## FOXO3B – Forkhead box protein O3B, Homo sapiens

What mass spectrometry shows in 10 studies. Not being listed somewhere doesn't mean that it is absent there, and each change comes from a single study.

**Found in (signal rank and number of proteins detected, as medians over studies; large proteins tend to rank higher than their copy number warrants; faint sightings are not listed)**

• iPSC-derived dopaminergic neurons — #4800 of 8800 (1 study)
• HEK293T cells — #5500 of 8500 (3 studies, 3600 to 6900)

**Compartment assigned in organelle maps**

• nucleus (UniProt gives cytoplasm and cytosol) — HEK293 cells

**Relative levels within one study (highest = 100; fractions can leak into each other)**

• Jurkat cells 100, MOLT-4 cells 85, DND-41 cells 81, A3 cells 79, down to COG-LL-394h cells 15

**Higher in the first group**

• hypoxia (1% O2, 1 week) vs normoxia (21% O2), in human HEK293 wild-type cells: 1.7-fold (n=3)
• MG132 vs DMSO in cysteine-free medium, in human HEK293T cells: 1.6-fold (n=4)

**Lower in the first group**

• serum starvation (0.01% FBS, 1 day) vs complete medium, in proliferative early-passage human IMR90 lung fibroblasts: quantified only in untreated (n=3)

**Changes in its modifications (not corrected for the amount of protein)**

• S128 phosphorylation (A0A2Z4LIS9): 10% serum (10 min) vs untreated, in human cardiac myocytes (HCM) in culture: 14-fold lower (n=4)
• S128 phosphorylation (A0A2Z4LIS9): 10% serum (10 min) vs untreated, in human HaCaT cells: 2.7-fold lower (n=4)
• S128 phosphorylation (A0A2Z4LIS9): 10% serum (10 min) vs untreated, in human ML-1 cells: 3.4-fold lower (n=4)
• S19 phosphorylation (A0A2Z4LIS9): 8 days vs 0 min of differentiation, in human pluripotent stem cells differentiating into cerebral organoids: 1.4-fold higher (n=4)
• S97 phosphorylation (A0A2Z4LIS9): 10% serum (10 min) vs untreated, in human cardiac myocytes (HCM) in culture: 4.9-fold higher (n=4)
• T117 phosphorylation (A0A2Z4LIS9): 10% serum (10 min) vs untreated, in human HepG2 cells: 12-fold higher (n=4)
• T117 phosphorylation (A0A2Z4LIS9): 10% serum (10 min) vs untreated, in human MIA PaCa-2 cells: 3.6-fold higher (n=4)
• T117 phosphorylation (A0A2Z4LIS9): 10% serum (10 min) vs untreated, in human ML-1 cells: 7.8-fold higher (n=4)